# Protein content of wild-type mouse brain (1 to 348 of 4178)

Whole brain was taken from a one-year-old wild-type female mouse, which served as the control for Galnt3-deficient mice. The Galnt3 gene encodes GalNAc-T3, a Golgi glycosyltransferase that starts O-GalNAc glycosylation of secreted and membrane proteins. Proteins were digested with trypsin and quantified with TMTpro labels.

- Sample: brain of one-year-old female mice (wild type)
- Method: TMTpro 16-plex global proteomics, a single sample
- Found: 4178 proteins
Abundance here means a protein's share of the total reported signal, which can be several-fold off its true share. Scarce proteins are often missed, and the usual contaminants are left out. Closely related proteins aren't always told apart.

1. Sptan1 [P16546] | 1.2%
2. Tuba1c [P68373] | 0.91%
3. Atp1a3 [Q6PIC6] | 0.88%
4. Cltc [Q68FD5] | 0.77%
5. Atp1a1 [Q8VDN2] | 0.73%
6. Sptbn1 [Q62261] | 0.71%
7. Dpysl2 [O08553] | 0.65%
8. Ckb [Q04447] | 0.63%
9. Stxbp1 [O08599] | 0.6%
10. Cnp [P16330] | 0.56%
11. Plp1 [P60202] | 0.54%
12. Pkm [P52480] | 0.52%
13. Mbp [P04370] | 0.51%
14. Ywhaz [P63101] | 0.51%
15. Hk1 [P17710] | 0.5%
16. Hspa8 [P63017] | 0.49%
17. Ywhae [P62259] | 0.48%
18. Dnm1 [P39053] | 0.48%
19. Actb [P60710] | 0.47%
20. Dync1h1 [Q9JHU4] | 0.45%
21. Gapdh [P16858] | 0.43%
22. Map2 [P20357] | 0.43%
23. Atp5f1a [Q03265] | 0.42%
24. Nefm [P08553] | 0.42%
25. Map1a [Q9QYR6] | 0.4%
26. Calm2 [P0DP27] | 0.4%
27. Nefl [P08551] | 0.39%
28. Eno1 [P17182] | 0.39%
29. Atp5f1b [P56480] | 0.38%
30. Map1b [P14873] | 0.38%
31. Nsf [P46460] | 0.38%
32. Ina [P46660] | 0.36%
33. Eno2 [P17183] | 0.36%
34. Aco2 [Q99KI0] | 0.36%
35. Mdh2 [P08249] | 0.36%
36. Atp1a2 [Q6PIE5] | 0.35%
37. Plec [Q9QXS1] | 0.35%
38. Basp1 [Q91XV3] | 0.35%
39. Hsp90ab1 [P11499] | 0.35%
40. Vdac1 [Q60932] | 0.35%
41. Camk2a [P11798] | 0.34%
42. Got2 [P05202] | 0.33%
43. Syn1 [O88935] | 0.32%
44. Atp6v1a [P50516] | 0.32%
45. Pgk1 [P09411] | 0.3%
46. Atp2b2 [Q9R0K7] | 0.29%
47. Stx1b [P61264] | 0.27%
48. Aldoa [P05064] | 0.26%
49. Ap2a1 [P17426] | 0.26%
50. Map6 [Q7TSJ2] | 0.26%
51. Ldhb [P16125] | 0.26%
52. Ank2 [Q8C8R3] | 0.26%
53. Uba1 [Q02053] | 0.25%
54. Mdh1 [P14152] | 0.25%
55. Hsp90aa1 [P07901] | 0.25%
56. Syn2 [Q64332] | 0.24%
57. Syt1 [P46096] | 0.24%
58. Glud1 [P26443] | 0.24%
59. Gnao1 [P18872] | 0.24%
60. Gap43 [P06837] | 0.23%
61. Atp1b1 [P14094] | 0.23%
62. Camk2b [P28652] | 0.23%
63. Glul [P15105] | 0.23%
64. Septin7 [O55131] | 0.23%
65. Slc25a5 [P51881] | 0.23%
66. Hbb-b1 [P02088] | 0.22%
67. Hspa4 [Q61316] | 0.22%
68. Ppia [P17742] | 0.22%
69. Vsnl1 [P62761] | 0.22%
70. Slc1a2 [P43006] | 0.22%
71. Crmp1 [P97427] | 0.21%
72. Hspd1 [P63038] | 0.21%
73. Rab3a [P63011] | 0.21%
74. Atp6v1b2 [P62814] | 0.21%
75. Tuba4a [P68368] | 0.21%
76. Slc25a12 [Q8BH59] | 0.21%
77. Cfl1 [P18760] | 0.2%
78. Ap1b1 [O35643] | 0.2%
79. Cntn1 [P12960] | 0.2%
80. Ywhaq [P68254] | 0.2%
81. Gpi [P06745] | 0.2%
82. Ncam1 [P13595] | 0.2%
83. H2bc18 [Q64525] | 0.19%
84. Amph [Q7TQF7] | 0.19%
85. Ppp3ca [P63328] | 0.19%
86. Ywhah [P68510] | 0.18%
87. Snap91 [Q61548] | 0.18%
88. Vcp [Q01853] | 0.18%
89. Nefh [P19246] | 0.18%
90. Tubb3 [Q9ERD7] | 0.18%
91. Tpi1 [P17751] | 0.18%
92. Tnr [Q8BYI9] | 0.18%
93. Vdac2 [Q60930] | 0.18%
94. Septin5 [Q9Z2Q6] | 0.18%
95. Gnb2 [P62880] | 0.18%
96. Eef1a1 [P10126] | 0.17%
97. Atp6v0a1 [Q9Z1G4] | 0.17%
98. Hba [P01942] | 0.17%
99. Ap2b1 [Q9DBG3] | 0.17%
100. Pygb [Q8CI94] | 0.17%
101. Sucla2 [Q9Z2I9] | 0.17%
102. Ywhag [P61982] | 0.17%
103. Aldoc [P05063] | 0.17%
104. Pgam1 [Q9DBJ1] | 0.17%
105. Pacsin1 [Q61644] | 0.17%
106. Gdi2 [Q61598] | 0.17%
107. Dlat [Q8BMF4] | 0.17%
108. Myh9 [Q8VDD5] | 0.17%
109. Sh3gl2 [Q62420] | 0.17%
110. Gdi1 [P50396] | 0.17%
111. Atp5f1c [Q91VR2] | 0.16%
112. Tppp [Q7TQD2] | 0.16%
113. Cend1 [Q9JKC6] | 0.16%
114. Got1 [P05201] | 0.16%
115. Eef2 [P58252] | 0.16%
116. Cs [Q9CZU6] | 0.16%
117. Myo5a [Q99104] | 0.16%
118. Stmn1 [P54227] | 0.16%
119. Pfkm [P47857] | 0.15%
120. Stip1 [Q60864] | 0.15%
121. Calb2 [Q08331] | 0.15%
122. Tkt [P40142] | 0.15%
123. Atp6v1e1 [P50518] | 0.15%
124. Epb41l3 [Q9WV92] | 0.15%
125. Ogdh [Q60597] | 0.15%
126. Immt [Q8CAQ8] | 0.15%
127. Slc12a5 [Q91V14] | 0.15%
128. Atp2b1 [G5E829] | 0.15%
129. Acly [Q91V92] | 0.14%
130. Snca [O55042] | 0.14%
131. Ndufs1 [Q91VD9] | 0.14%
132. Fasn [P19096] | 0.14%
133. Calb1 [P12658] | 0.14%
134. Napb [P28663] | 0.14%
135. Myh10 [Q61879] | 0.14%
136. Snap25 [P60879] | 0.14%
137. Ahcyl1 [Q80SW1] | 0.14%
138. Atp6v1c1 [Q9Z1G3] | 0.14%
139. Rap1gds1 [E9Q912] | 0.14%
140. Hspa9 [P38647] | 0.14%
141. Gpd2 [Q64521] | 0.14%
142. Hnrnpa2b1 [O88569] | 0.14%
143. Ap2m1 [P84091] | 0.13%
144. Dnm1l [Q8K1M6] | 0.13%
145. Ppp2r1a [Q76MZ3] | 0.13%
146. Pdhb [Q9D051] | 0.13%
147. Rab1a [P62821] | 0.13%
148. Tln1 [P26039] | 0.13%
149. Cycs [P62897] | 0.13%
150. Gfap [P03995] | 0.13%
151. Hspa12a [Q8K0U4] | 0.13%
152. Rtn1 [Q8K0T0] | 0.13%
153. Atp6v0d1 [P51863] | 0.13%
154. Cand1 [Q6ZQ38] | 0.12%
155. Idh3a [Q9D6R2] | 0.12%
156. Hspa4l [P48722] | 0.12%
157. Uqcrc2 [Q9DB77] | 0.12%
158. Itpr1 [P11881] | 0.12%
159. Hpca [P84075] | 0.12%
160. Atp6v1h [Q8BVE3] | 0.12%
161. Ap2a2 [P17427] | 0.12%
162. Acat1 [Q8QZT1] | 0.12%
163. Atp5po [Q9DB20] | 0.12%
164. Syp [Q62277] | 0.12%
165. Dld [O08749] | 0.12%
166. Sod1 [P08228] | 0.12%
167. Synj1 [Q8CHC4] | 0.12%
168. Eef1a2 [P62631] | 0.12%
169. Hsp90b1 [P08113] | 0.12%
170. Ncl [P09405] | 0.11%
171. Pdha1 [P35486] | 0.11%
172. Tubb5 [P99024] | 0.11%
173. Fh [P97807] | 0.11%
174. Mapt [P10637] | 0.11%
175. Anxa6 [P14824] | 0.11%
176. Hnrnpu [Q8VEK3] | 0.11%
177. Atp5pd [Q9DCX2] | 0.11%
178. Prdx5 [P99029] | 0.11%
179. Uqcrc1 [Q9CZ13] | 0.11%
180. Fscn1 [Q61553] | 0.11%
181. Prdx6 [O08709] | 0.1%
182. Ckmt1 [P30275] | 0.1%
183. Atp2a2 [O55143] | 0.1%
184. Tufm [Q8BFR5] | 0.1%
185. Gls [D3Z7P3] | 0.1%
186. Slc25a4 [P48962] | 0.1%
187. Gnai2 [P08752] | 0.1%
188. Dbn1 [Q9QXS6] | 0.1%
189. Pfkp [Q9WUA3] | 0.1%
190. Ndufa10 [Q99LC3] | 0.1%
191. Oxct1 [Q9D0K2] | 0.1%
192. Cldn11 [Q60771] | 0.1%
193. Gstm1 [P10649] | 0.1%
194. Aak1 [Q3UHJ0] | 0.099%
195. Septin6 [Q9R1T4] | 0.098%
196. Opa1 [P58281] | 0.097%
197. Plcb1 [Q9Z1B3] | 0.096%
198. Pebp1 [P70296] | 0.096%
199. Hspa5 [P20029] | 0.096%
200. Tppp3 [Q9CRB6] | 0.095%
201. Aldh1l1 [Q8R0Y6] | 0.095%
202. Gpm6b [P35803] | 0.094%
203. Pdia3 [P27773] | 0.094%
204. Prkcb [P68404] | 0.093%
205. Slc25a3 [Q8VEM8] | 0.092%
206. Abat [P61922] | 0.092%
207. Nfasc [Q810U3] | 0.092%
208. Pc [Q05920] | 0.092%
209. Arpc2 [Q9CVB6] | 0.092%
210. Dctn1 [O08788] | 0.092%
211. Hnrnpd [Q60668] | 0.091%
212. Vim [P20152] | 0.091%
213. Tubb4a [Q9D6F9] | 0.091%
214. Camkv [Q3UHL1] | 0.091%
215. Hnrnpk [P61979] | 0.091%
216. Ywhab [Q9CQV8] | 0.09%
217. Hsph1 [Q61699] | 0.089%
218. Letm1 [Q9Z2I0] | 0.089%
219. Cct2 [P80314] | 0.088%
220. Dmxl2 [Q8BPN8] | 0.088%
221. Vcl [Q64727] | 0.088%
222. Calr [P14211] | 0.087%
223. Bsn [O88737] | 0.087%
224. Cct6a [P80317] | 0.087%
225. Sptb [P15508] | 0.087%
226. Acot7 [Q91V12] | 0.087%
227. Slc4a4 [O88343] | 0.086%
228. Cct8 [P42932] | 0.086%
229. Vdac3 [Q60931] | 0.086%
230. Hadha [Q8BMS1] | 0.086%
231. Wdr1 [O88342] | 0.085%
232. Ndufv1 [Q91YT0] | 0.085%
233. Cap1 [P40124] | 0.085%
234. Nme1 [P15532] | 0.084%
235. Tcp1 [P11983] | 0.084%
236. Hspe1 [Q64433] | 0.084%
237. Sdha [Q8K2B3] | 0.084%
238. Cct4 [P80315] | 0.084%
239. Gpd1 [P13707] | 0.084%
240. Atp5pb [Q9CQQ7] | 0.084%
241. Aldh5a1 [Q8BWF0] | 0.083%
242. Cox5b [P19536] | 0.083%
243. Pura [P42669] | 0.083%
244. Npepps [Q11011] | 0.082%
245. Gda [Q9R111] | 0.081%
246. Prdx2 [Q61171] | 0.081%
247. Sod2 [P09671] | 0.081%
248. Cox4i1 [P19783] | 0.081%
249. Uqcrfs1 [Q9CR68] | 0.081%
250. Prkcg [P63318] | 0.081%
251. Ntm [Q99PJ0] | 0.08%
252. Uchl1 [Q9R0P9] | 0.079%
253. Tomm70 [Q9CZW5] | 0.079%
254. Tagln3 [Q9R1Q8] | 0.079%
255. Coro1a [O89053] | 0.079%
256. Actn4 [P57780] | 0.079%
257. Septin3 [Q9Z1S5] | 0.078%
258. Napg [Q9CWZ7] | 0.076%
259. Rtn4 [Q99P72] | 0.076%
260. Macf1 [Q9QXZ0] | 0.076%
261. Cct7 [P80313] | 0.075%
262. Slc6a11 [P31650] | 0.073%
263. Arf5 [P84084] | 0.073%
264. Lrpprc [Q6PB66] | 0.072%
265. Ca2 [P00920] | 0.072%
266. Cadm3 [Q99N28] | 0.072%
267. Cyfip2 [Q5SQX6] | 0.072%
268. Matr3 [Q8K310] | 0.071%
269. Add1 [Q9QYC0] | 0.071%
270. Lgi1 [Q9JIA1] | 0.071%
271. Psma4 [Q9R1P0] | 0.071%
272. Sncb [Q91ZZ3] | 0.071%
273. Ncdn [Q9Z0E0] | 0.07%
274. Arhgdia [Q99PT1] | 0.07%
275. Actn1 [Q7TPR4] | 0.07%
276. Psap [Q61207] | 0.07%
277. Cct5 [P80316] | 0.07%
278. Dpp6 [Q9Z218] | 0.069%
279. Vamp2 [P63044] | 0.069%
280. Pgm1 [Q9D0F9] | 0.069%
281. Thy1 [P01831] | 0.069%
282. Ldha [P06151] | 0.069%
283. Tln2 [Q71LX4] | 0.068%
284. Cadps [Q80TJ1] | 0.068%
285. Mog [Q61885] | 0.068%
286. Ndufa9 [Q9DC69] | 0.068%
287. Pcsk1n [Q9QXV0] | 0.067%
288. Pfn1 [P62962] | 0.067%
289. Atp1b2 [P14231] | 0.067%
290. Phb2 [O35129] | 0.067%
291. Prdx1 [P35700] | 0.066%
292. Dctn2 [Q99KJ8] | 0.066%
293. Usp5 [P56399] | 0.066%
294. Cct3 [P80318] | 0.066%
295. Slc3a2 [P10852] | 0.066%
296. Epb41l2 [O70318] | 0.066%
297. Rab7a [P51150] | 0.066%
298. Bin1 [O08539] | 0.066%
299. Gatd3 [Q9D172] | 0.065%
300. P4hb [P09103] | 0.065%
301. Psat1 [Q99K85] | 0.065%
302. Gnaq [P21279] | 0.065%
303. Gstp1 [P19157] | 0.064%
304. Acsl6 [Q91WC3] | 0.064%
305. Etfa [Q99LC5] | 0.064%
306. Canx [P35564] | 0.064%
307. Dbi [P31786] | 0.064%
308. Mag [P20917] | 0.064%
309. Pitpna [P53810] | 0.063%
310. Sirpa [P97797] | 0.063%
311. Sirt2 [Q8VDQ8] | 0.063%
312. Palm [Q9Z0P4] | 0.063%
313. Slc1a3 [P56564] | 0.062%
314. Dnajc5 [P60904] | 0.062%
315. Sv2a [Q9JIS5] | 0.062%
316. Sdhb [Q9CQA3] | 0.062%
317. St13 [Q99L47] | 0.061%
318. Park7 [Q99LX0] | 0.061%
319. Suclg1 [Q9WUM5] | 0.061%
320. Actr3 [Q99JY9] | 0.06%
321. Epb41l1 [Q9Z2H5] | 0.06%
322. Eprs1 [Q8CGC7] | 0.059%
323. Marcks [P26645] | 0.059%
324. Lmnb2 [P21619] | 0.059%
325. Lmna [P48678] | 0.059%
326. Pfn2 [Q9JJV2] | 0.059%
327. Cyrib [Q921M7] | 0.058%
328. Gnb1 [P62874] | 0.058%
329. Ndufs3 [Q9DCT2] | 0.058%
330. Nckap1 [P28660] | 0.058%
331. Prrt2 [E9PUL5] | 0.058%
332. Eif4a1 [P60843] | 0.058%
333. Ptprz1 [B9EKR1] | 0.058%
334. Kif5b [Q61768] | 0.058%
335. Camk2g [Q923T9] | 0.058%
336. Gpm6a [P35802] | 0.057%
337. Vps35 [Q9EQH3] | 0.057%
338. Bdh1 [Q80XN0] | 0.057%
339. Rab10 [P61027] | 0.057%
340. Dstn [Q9R0P5] | 0.056%
341. Igsf8 [Q8R366] | 0.056%
342. Kpnb1 [P70168] | 0.056%
343. Rrbp1 [Q99PL5] | 0.056%
344. Myh14 [Q6URW6] | 0.056%
345. Aldh2 [P47738] | 0.056%
346. Lap3 [Q9CPY7] | 0.056%
347. Rps27a [P62983] | 0.056%
348. Dlst [Q9D2G2] | 0.056%

The top of the list joins neuronal cytoskeleton (spectrins, neurofilaments, Map2, Map1a/b) and synaptic vesicle machinery (Stxbp1, Dnm1, Syn1, Nsf) with myelin proteins (Plp1, Mbp, Cnp). The neuron-specific Na/K-ATPase alpha-3 subunit ranks near the top.